**MVD – Diphosphomevalonate decarboxylase, Chlorocebus sabaeus**

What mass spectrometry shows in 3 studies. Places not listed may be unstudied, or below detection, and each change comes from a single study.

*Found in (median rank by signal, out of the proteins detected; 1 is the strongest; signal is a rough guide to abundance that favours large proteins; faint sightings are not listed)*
• COS-7 cells	no. 2600 of 7900 (1 study)
• Vero E6 cells	no. 2300 of 6100 (1 study)
• Vero E6 cells (Chlorocebus sabaeus with Severe acute respiratory syndrome coronavirus 2)	no. 2300 of 5300 (2 studies, 1700 to 2900)